## GASA4 (Gibberellin-regulated protein 4), Arabidopsis thaliana

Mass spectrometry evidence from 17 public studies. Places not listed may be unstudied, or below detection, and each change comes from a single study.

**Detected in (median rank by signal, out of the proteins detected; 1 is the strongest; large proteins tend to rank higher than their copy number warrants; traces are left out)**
  seedling — rank 1300 of 4400 (6 studies, 30 to 3300)
  leaf — rank 1500 of 3800 (2 studies, 1100 to 1800)
  rosette — rank 1500 of 4000 (2 studies, 1100 to 2000)
  root — rank 2100 of 7100 (2 studies, 1700 to 2600)
  whole plant — rank 3000 of 5600 (2 studies, 1800 to 4300)

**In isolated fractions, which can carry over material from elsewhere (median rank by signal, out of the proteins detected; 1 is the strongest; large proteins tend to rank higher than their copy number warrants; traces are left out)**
  rosette, apoplast — rank 36 of 820 (1 study)
  inflorescence, nuclei-enriched extract — rank 400 of 3200 (1 study)
  root, plasma membrane — rank 1100 of 4800 (1 study)

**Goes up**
  lincomycin vs untreated, in Col-0 — 6-day-old Arabidopsis thaliana Col-0 seedlings — 2.3-fold (n=3)

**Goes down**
  var1-1 mutant vs wild type, under cold stress at 12 °C — whole Arabidopsis thaliana plants — 3.3-fold (n=3)
  nitrogen starvation vs control with nitrogen — Arabidopsis thaliana Col-0 plants — 9-fold (n=4)
  carbon starvation vs control with carbon, in atg5 knockout — Arabidopsis thaliana plants — quantified only in atg5 control (n=4)
  nitrogen starvation vs control with nitrogen, in atg5 knockout — Arabidopsis thaliana plants — 4.8-fold (n=4)
  nitrogen starvation vs control with nitrogen, in atg7 knockout — Arabidopsis thaliana plants — 8.6-fold (n=4)